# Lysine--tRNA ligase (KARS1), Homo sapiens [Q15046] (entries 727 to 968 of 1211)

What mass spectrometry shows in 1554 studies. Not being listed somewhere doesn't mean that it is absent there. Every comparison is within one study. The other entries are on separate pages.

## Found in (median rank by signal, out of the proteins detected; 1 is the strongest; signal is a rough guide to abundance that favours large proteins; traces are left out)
iPSC-derived midbrain dopaminergic neurons [rank 1400 of 6800 (2 studies, 960 to 1900)]
PANC-1 and stellate cell co-culture [rank 820 of 2200 (1 study)]
D283 Med cells [rank 1700 of 9600 (1 study)]
OVCAR-8 cells [rank 1400 of 6000 (3 studies, 900 to 1700)]
B cells [rank 950 of 2900 (3 studies, 740 to 1300)]
1411H cells [rank 800 of 2100 (1 study)]
skeletal muscle [rank 820 of 2100 (16 studies, middle half 740 to 1000)]
cardiac organoids [rank 1300 of 5200 (2 studies, 1200 to 1300)]
skeletal muscle fibers [rank 820 of 2200 (7 studies, 460 to 1000)]
melanoma tumor [rank 930 of 2700 (1 study)]
fibroblastic foci [rank 800 of 2000 (2 studies, 740 to 870)]
soleus muscle [rank 1200 of 4700 (2 studies, 810 to 1600)]
mature scar [rank 680 of 1400 (1 study)]
SCC-25 cells [rank 1000 of 3300 (1 study)]
pancreatic tumor stroma [rank 790 of 1900 (1 study)]
paraganglioma [rank 1100 of 3500 (1 study)]
pancreatic β-like cell spheroids [rank 880 of 2400 (1 study)]
menstrual blood-derived mesenchymal stem cells [rank 650 of 1300 (1 study)]
heart left ventricle [rank 1200 of 4300 (4 studies, 550 to 1500)]
left atrial appendage [rank 860 of 2200 (1 study)]
type 1 skeletal muscle fibers [rank 800 of 1900 (1 study)]
temporal artery [rank 1200 of 4200 (1 study)]
spleen [rank 1000 of 3200 (1 study)]
occipital artery [rank 1200 of 4200 (1 study)]
tumor-associated macrophages [rank 1300 of 4700 (2 studies, 460 to 2100)]
brainstem [rank 1200 of 4000 (1 study)]
lung alveoli [rank 770 of 1700 (1 study)]
IMR-32 cells [rank 1100 of 3200 (1 study)]
epidermal keratinocytes [rank 1000 of 2900 (3 studies, 750 to 1200)]
white matter [rank 1400 of 5200 (2 studies, 1200 to 1500)]
adrenal gland [rank 1500 of 6300 (3 studies, 1400 to 1700)]
anterior lens capsule [rank 1400 of 5500 (1 study)]
ovary [rank 1100 of 3600 (2 studies, 1000 to 1200)]
hepatocyte spheroids [rank 1100 of 3200 (3 studies, 930 to 1200)]
pheochromocytoma cells [rank 1100 of 3600 (1 study)]
heart [rank 1200 of 4200 (3 studies, 790 to 1300)]
gingiva [rank 720 of 1400 (1 study)]
hepatocytes [rank 1100 of 3500 (7 studies, 890 to 1300)]
ileal surface epithelium [rank 620 of 1100 (1 study)]
germinal vesicle oocytes [rank 1500 of 6000 (1 study)]
alveolar type 2 epithelial cells [rank 970 of 2600 (1 study)]
colon submucosa/wall [rank 1000 of 3000 (1 study)]
air-liquid interface bronchial epithelial cultures (Homo sapiens with Rhinovirus C) [rank 840 of 1900 (1 study)]
right atrial appendage [rank 1200 of 3900 (1 study)]
placenta [rank 770 of 1600 (3 studies, 500 to 1300)]
jejunal mucosa [rank 1600 of 6400 (1 study)]
neutrophils [rank 1100 of 3100 (4 studies, 380 to 1600)]
testicular peritubular cells [rank 990 of 2600 (2 studies, 500 to 1500)]
blood neutrophils [rank 1200 of 3900 (8 studies, middle half 1000 to 1500)]
left ventricle myocardium [rank 1000 of 2700 (2 studies)]
uterine fluid [rank 970 of 2400 (1 study)]
visceral adipose tissue [rank 940 of 2300 (3 studies, 750 to 1300)]
cerebellum [rank 1200 of 3700 (4 studies, 990 to 1700)]
hippocampal graft (Homo sapiens with Mus musculus) [rank 1700 of 7600 (1 study)]
cerebral cortex [rank 1500 of 5500 (5 studies, 1100 to 1800)]
mitral valve [rank 1100 of 3000 (1 study)]
amniotic fluid cells [rank 1000 of 2700 (1 study)]
cortical neurons [rank 930 of 2200 (1 study)]
PEO1 cells [rank 1600 of 6300 (1 study)]
temporal cortex [rank 1400 of 4800 (2 studies, 1300 to 1500)]
glomeruli [rank 1300 of 3800 (2 studies, 1000 to 1500)]
RMG-1 cells [rank 1000 of 2500 (1 study)]
CHME3 cells [rank 1200 of 3800 (1 study)]
epithelium overlying fibroblastic foci [rank 1000 of 2500 (1 study)]
bone marrow [rank 1300 of 3800 (2 studies, 770 to 1800)]
gastric tumor stroma [rank 810 of 1500 (1 study)]
HepaRG cells [rank 970 of 2200 (3 studies, 740 to 1100)]
MDA-MB-436 cells [rank 840 of 1600 (1 study)]
meningioma [rank 970 of 2100 (1 study)]
iPSC-derived skeletal muscle cells [rank 720 of 1200 (1 study)]
tear fluid [rank 1100 of 2700 (6 studies, 400 to 1700)]
intervertebral disc (Homo sapiens with Mycobacterium tuberculosis) [rank 790 of 1400 (1 study)]
OMM2.3 cells [rank 1200 of 3300 (1 study)]
right ventricle myocardium [rank 1100 of 2600 (1 study)]
brain [rank 1400 of 4500 (4 studies, 1200 to 1900)]
Hs68 cells [rank 730 of 1200 (1 study)]
anus [rank 1100 of 2600 (1 study)]
skull bone marrow [rank 1400 of 4300 (1 study)]
rectal cancer [rank 1400 of 4000 (1 study)]
distal colon [rank 870 of 1600 (1 study)]
embryo [rank 760 of 1200 (1 study)]
high-grade glioma [rank 1300 of 3500 (2 studies, 630 to 2000)]
HBLAK cells [rank 1100 of 2400 (1 study)]
thrombus [rank 1100 of 2300 (1 study)]
proximal colon [rank 880 of 1600 (1 study)]
teratoma [rank 1300 of 3400 (1 study)]
thyroid [rank 1000 of 1900 (2 studies, 860 to 1200)]
substantia nigra [rank 1600 of 5000 (2 studies, 1600 to 1700)]
semen [rank 980 of 1800 (1 study)]
dorsolateral prefrontal cortex [rank 1200 of 2800 (1 study)]
gingival epithelial cells [rank 800 of 1100 (1 study)]
ocular surface [rank 940 of 1600 (1 study)]
differentiated SH-SY5Y cells [rank 860 of 1300 (1 study)]
jejunal enterocytes [rank 1900 of 6200 (1 study)]
trigeminal ganglion [rank 1100 of 2300 (1 study)]
glomerulus [rank 1000 of 1900 (3 studies, 760 to 1200)]
bronchoalveolar lavage fluid [rank 1400 of 3200 (2 studies, 1000 to 1700)]
placental villi [rank 1400 of 3200 (1 study)]
olfactory bulb [rank 1300 of 3000 (2 studies, 1300 to 1400)]
VL-17A cells [rank 1900 of 6100 (1 study)]
placental villi (Homo sapiens with Zika virus) [rank 1400 of 3200 (1 study)]
duodenum [rank 950 of 1500 (1 study)]
cardiac microtissue [rank 1400 of 3300 (1 study)]
oral squamous cell carcinoma tissue [rank 1000 of 1700 (1 study)]
lymph node [rank 1100 of 2000 (1 study)]
BJ fibroblasts [rank 1300 of 2500 (1 study)]
appendix [rank 1200 of 2000 (1 study)]
lung airway cells [rank 1000 of 1500 (1 study)]
platelets [rank 1600 of 3500 (4 studies, 970 to 2200)]
femoral artery [rank 1600 of 3600 (1 study)]
HFF cells infected with parasites (Toxoplasma gondii with Homo sapiens) [rank 1700 of 4000 (1 study)]
hippocampus [rank 1800 of 4200 (3 studies, 1200 to 2400)]
triple-negative breast cancer cells [rank 1300 of 2300 (1 study)]
frontal cortex [rank 1700 of 3900 (4 studies, 1500 to 2000)]
NUGC-4 cells [rank 1300 of 2300 (1 study)]
meninges [rank 1500 of 2800 (2 studies, 1300 to 1600)]
amnion [rank 1300 of 2100 (1 study)]
entorhinal cortex [rank 2000 of 4800 (1 study)]
infrarenal aorta [rank 1400 of 2300 (1 study)]
naive B cells [rank 1200 of 1800 (1 study)]
sonicate fluid [rank 1500 of 2700 (1 study)]
HCA2 fibroblasts [rank 1300 of 2000 (1 study)]
sputum [rank 1300 of 1800 (1 study)]
subcutaneous adipose tissue [rank 1700 of 3100 (4 studies, 1100 to 2100)]
HFE145 cells [rank 1500 of 2400 (1 study)]
occipital cortex [rank 1900 of 3800 (1 study)]
aortic valve [rank 1900 of 3800 (1 study)]
decidua [rank 1300 of 1900 (1 study)]
perirhinal cortex [rank 2200 of 4900 (1 study)]
myocardium [rank 1700 of 2800 (1 study)]
temporal lobe [rank 2000 of 3800 (1 study)]
interventricular septum [rank 2400 of 5400 (1 study)]
diffuse intrinsic pontine glioma cells [rank 1700 of 2600 (1 study)]
CA1 region of hippocampus [rank 2500 of 5300 (1 study)]
blood platelets [rank 2100 of 3700 (2 studies, 1500 to 2700)]
parietal cortex [rank 2100 of 3700 (1 study)]
intracellular in epithelial cells (Pseudomonas aeruginosa with Homo sapiens) [rank 2500 of 4200 (1 study)]

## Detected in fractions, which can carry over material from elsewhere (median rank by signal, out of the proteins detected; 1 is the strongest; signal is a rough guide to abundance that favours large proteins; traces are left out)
RT4 cells, amyloid fraction [rank 40 of 1300 (1 study)]
MDS-L cells, nucleus [rank 74 of 2400 (1 study)]
HEK293T cells, microsomes [rank 150 of 6400 (1 study)]
K562 cells, NP-40-soluble fraction [rank 140 of 5400 (1 study)]
HEK293 cells, polysome fractions 9-10 [rank 110 of 2900 (1 study)]
pancreatic cancer cell lines, culture medium [rank 140 of 4100 (1 study)]
OE21 cells, culture medium [rank 73 of 1200 (1 study)]
HT-1197 cells, amyloid fraction [rank 87 of 1500 (1 study)]
Huh7 cells, cytoplasm [rank 180 of 5700 (1 study)]
lung cancer cell lines, culture medium [rank 160 of 4100 (1 study)]
colorectal cancer cell lines, culture medium [rank 160 of 4100 (1 study)]
fibroblasts, cytosol (Homo sapiens with Murine respirovirus) [rank 210 of 5900 (1 study)]
H1975 cells, culture medium [rank 94 of 1200 (1 study)]
IMR-90 cells, soluble fraction [rank 230 of 7100 (1 study)]
MDA-MB-468 cells, culture medium [rank 140 of 2400 (1 study)]
fibroblasts, cytosol [rank 220 of 6100 (1 study)]
LS1034 cells, culture medium [rank 210 of 5700 (1 study)]
HEK293 cells, polysome fractions 11-20 [rank 140 of 2300 (1 study)]
H1703 cells, culture medium [rank 110 of 1100 (1 study)]
MIA PaCa-2 cells, membranes [rank 170 of 2300 (1 study)]
NCI-H358 cells in decellularized lung scaffold, extracellular matrix extract (Homo sapiens with Rattus norvegicus) [rank 200 of 3000 (1 study)]
cancer-associated fibroblasts, culture medium [rank 240 of 4100 (1 study)]
HCT116 cells, cytoplasm [rank 220 of 3000 (2 studies, 140 to 300)]
Huh7 cells, culture medium [rank 150 of 1400 (1 study)]
SUIT-2 cells, culture medium [rank 180 of 1900 (1 study)]
C-33 A cells, cytoplasm [rank 200 of 2300 (1 study)]
Huh7 cells, polysomes [rank 130 of 990 (1 study)]
MOLM-13 cells, mitochondria [rank 200 of 2100 (1 study)]
Huh7 cells, polysomes (Homo sapiens with Zika virus) [rank 140 of 960 (1 study)]
SH-SY5Y cells, mitochondria [rank 240 of 3000 (1 study)]
MEG-01 cells, secretome [rank 220 of 2300 (1 study)]
brain microvascular endothelial cells, culture medium [rank 190 of 1700 (1 study)]
keratinocytes, integrin adhesion complexes [rank 180 of 1500 (1 study)]
Huh7 cells, polysomes (Homo sapiens with Poliovirus) [rank 160 of 990 (1 study)]
BLaER1 cells, chromatin [rank 370 of 4800 (1 study)]
naive pluripotent stem cells, chromatin [rank 400 of 5600 (1 study)]
MDA-MB-231 cells, sheddome supernatant [rank 240 of 2100 (1 study)]
MHCCLM3 cells, extracellular vesicles [rank 210 of 1500 (1 study)]
Huh7 cells, polysomes (Homo sapiens with Dengue virus) [rank 160 of 880 (1 study)]
MDA-MB-231 cells, culture medium [rank 310 of 2800 (2 studies, 220 to 390)]
glioblastoma cells, culture medium [rank 280 of 2300 (2 studies, 170 to 390)]
ARH-77 cells, cell surface [rank 300 of 2500 (1 study)]
H1650 cells, culture medium [rank 160 of 730 (1 study)]
U2OS cells, mitochondria [rank 280 of 2100 (1 study)]
HNSCC cell lines, culture medium [rank 330 of 3000 (1 study)]
H2228 cells, culture medium [rank 220 of 1300 (1 study)]
Jurkat cells, extracellular vesicles [rank 330 of 3100 (2 studies, 200 to 470)]
L363 cells, cell surface [rank 330 of 3000 (1 study)]
kidney organoids, cellular fraction [rank 390 of 4100 (1 study)]
pancreatic ductal adenocarcinoma cells, secretome [rank 350 of 3100 (1 study)]
HCT116 cells, culture medium [rank 310 of 2400 (2 studies, 250 to 370)]
A431 cells, culture medium [rank 210 of 1100 (1 study)]
MCF-7 cells, extracellular vesicles [rank 300 of 2100 (3 studies, 250 to 460)]
MIA PaCa-2 cells, culture medium [rank 330 of 2600 (2 studies, 260 to 400)]
HaCaT cells, culture medium [rank 220 of 1100 (1 study)]
DiFi cells, extracellular nanoparticles [rank 240 of 1300 (1 study)]
KG-1a cells, SMA-resistant membranes [rank 340 of 2700 (1 study)]
HUVEC, culture medium [rank 370 of 3100 (1 study)]
pancreatic cancer cell lines, cell surface [rank 390 of 3600 (1 study)]
NCI-H358 tumoroids, extracellular matrix extract [rank 340 of 2500 (1 study)]
HEK293 cells, soluble fraction [rank 440 of 4300 (1 study)]
RPMI 8226 cells, cell surface [rank 360 of 2900 (2 studies, 350 to 370)]
LNCaP cells, extracellular vesicles [rank 420 of 3800 (1 study)]
HEK293F cells, cytoplasm [rank 520 of 5700 (1 study)]
HBEC34-KT cells, culture medium [rank 490 of 5000 (1 study)]
U937 cells, culture medium [rank 320 of 2100 (1 study)]
engineered vascular tissue, ECM-enriched extract (guanidine) [rank 620 of 7800 (1 study)]
RKO cells, culture medium [rank 330 of 2200 (1 study)]
AMO-1 cells, cell surface [rank 370 of 2600 (3 studies, 200 to 950)]
KM12L4a cells, culture medium [rank 380 of 2700 (1 study)]
SW480 cells, culture medium [rank 440 of 3700 (2 studies, 380 to 500)]
Caco-2 cells, culture medium [rank 340 of 2200 (1 study)]
BEAS-2B cells, cytoplasm [rank 460 of 3800 (1 study)]
cancer-associated myofibroblasts, culture medium [rank 240 of 1000 (1 study)]
endothelial cell-pericyte junctions, cell-cell junctions [rank 190 of 630 (1 study)]
HPDE cells, culture medium [rank 330 of 2000 (1 study)]
NGP cells, plasma membrane [rank 570 of 5500 (1 study)]
apoptotic bodies, extracellular vesicles [rank 370 of 2200 (1 study)]
U2OS cells, mitochondria-enriched membranes [rank 480 of 3900 (1 study)]
LoVo cells, extracellular vesicles [rank 350 of 2000 (1 study)]
HEK293 cells, cytosol [rank 470 of 3500 (1 study)]
COLO 205 cells, culture medium [rank 380 of 2200 (1 study)]
KU812 cells, RNA-binding proteome [rank 300 of 1400 (1 study)]
H522 cells, culture medium [rank 290 of 1300 (1 study)]
HEK293F cells, sucrose cushion pellet [rank 380 of 2000 (1 study)]
MHCC97L cells, extracellular vesicles [rank 320 of 1500 (1 study)]
PANC-1 cells, culture medium [rank 460 of 2800 (1 study)]
BV-173 cells, cell surface [rank 430 of 2500 (1 study)]
Expi293F cells, extracellular vesicles [rank 460 of 2900 (1 study)]
brain, sarkosyl-insoluble fraction [rank 440 of 2500 (1 study)]
HL-60 cells, nucleus [rank 320 of 1300 (1 study)]
LoVo cells, culture medium [rank 410 of 2100 (1 study)]
substantia nigra pars compacta, neuromelanin granules [rank 300 of 1200 (1 study)]
HT-29 cells, culture medium [rank 410 of 2200 (1 study)]
KE-37 cells, centrosomes [rank 500 of 3000 (1 study)]
brain microvascular endothelial cells, extracellular vesicles (Homo sapiens with Escherichia coli) [rank 310 of 1200 (1 study)]
SW1573 cells, culture medium [rank 280 of 970 (1 study)]
fibroblasts, organelles [rank 740 of 6700 (1 study)]
HEK293 cells, culture medium [rank 460 of 2500 (1 study)]
engineered vascular tissue, soluble extract [rank 830 of 8100 (1 study)]
retina, extracellular vesicles [rank 340 of 1300 (1 study)]
myotubes, culture medium [rank 470 of 2500 (1 study)]
pancreatic stellate cells, culture medium [rank 440 of 2100 (1 study)]
U2OS cells, mitochondrial membranes [rank 580 of 3600 (1 study)]
HT-29 cells, extracellular vesicles [rank 470 of 2300 (1 study)]